**DIS3 (Exosome complex exonuclease DIS3) in Saccharomyces cerevisiae**

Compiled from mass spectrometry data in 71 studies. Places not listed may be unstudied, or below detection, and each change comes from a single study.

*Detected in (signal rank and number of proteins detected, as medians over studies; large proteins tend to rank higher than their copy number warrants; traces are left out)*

- cultured cells | rank 1000 of 3300 (66 studies, middle half 870 to 1400)
- meiotic cells | rank 990 of 2600 (1 study)

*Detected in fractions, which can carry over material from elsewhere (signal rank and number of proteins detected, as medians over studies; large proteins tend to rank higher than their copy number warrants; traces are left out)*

- cultured cells, pellet fraction (high molecular weight complexes) | rank 14 of 830 (1 study)
- cultured cells, nucleus | rank 330 of 3400 (1 study)
- cultured cells, polysome fraction F3 | rank 170 of 840 (1 study)
- cultured cells, polysome fraction F4 | rank 170 of 810 (1 study)
- cultured cells, heavy polysome fraction F5 | rank 160 of 680 (1 study)
- cultured cells, 78,000 g pellet | rank 470 of 2800 (1 study)
- cultured cells, chromatin | rank 730 of 4300 (2 studies, 590 to 860)
- cultured cells, crude membranes | rank 690 of 3500 (1 study)
- cultured cells, soluble fraction | rank 640 of 2700 (3 studies, 190 to 760)
- cultured cells, insoluble fraction | rank 780 of 2800 (1 study)
- cultured cells, 24,000 g pellet | rank 1000 of 3400 (1 study)

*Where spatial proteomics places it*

- nucleus | yeast cells

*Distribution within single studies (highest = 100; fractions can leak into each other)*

- fractions of cultured cells: whole 100, crude membranes 89, carbonate-washed membranes 32, ER membranes, Rtn1 immunoisolation 23
- fractions of cultured cells: 78,000 g pellet 100, 24,000 g pellet 46, cytosol 46, 1,000 g pellet 33, down to 6,000 g pellet 23

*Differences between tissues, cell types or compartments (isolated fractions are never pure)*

- high-speed sedimentation fractions of cross-linked lysate of Saccharomyces cerevisiae cells expressing Myc-tagged Tpk3; pellet vs supernatant fraction, unstressed: 5.8x higher (n=3)